**smc, Chromosome partition protein Smc in Bacillus subtilis**

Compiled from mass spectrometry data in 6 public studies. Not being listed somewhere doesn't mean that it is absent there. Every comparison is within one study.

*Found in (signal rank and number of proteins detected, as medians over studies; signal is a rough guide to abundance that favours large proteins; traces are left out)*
- cultured cells | no. 540 of 1700 (4 studies, 360 to 770)
- spores | no. 590 of 1800 (1 study)
- pellicle biofilm | no. 900 of 2500 (1 study)

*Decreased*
- Bacillus subtilis PY79 wild-type cells; 3% ethanol (60 min) vs untreated: 1.6× (n=3)
- Bacillus subtilis PY79 cells with clean deletion of rsbRA-rsbS and all other stressosome components; 3% ethanol (60 min) vs untreated, in stressosome deletion strain: 1.7× (n=3)
- Bacillus subtilis PY79 cells with stop codons in rsbRA and rsbS and deletion of other stressosome components; 3% ethanol (60 min) vs untreated, in rsbRA/rsbS stop-codon strain: 1.7× (n=3)
- Bacillus subtilis 168 cells grown in LB; transition phase vs late exponential phase, ymcA deletion: 1.5× (n=4)
- pellicle biofilm of Bacillus subtilis NCIB 3610; 20 h vs 8 h of biofilm growth: 1.6× (n=3)
- pellicle biofilm of Bacillus subtilis NCIB 3610; 32 h vs 8 h of biofilm growth: 1.8× (n=3)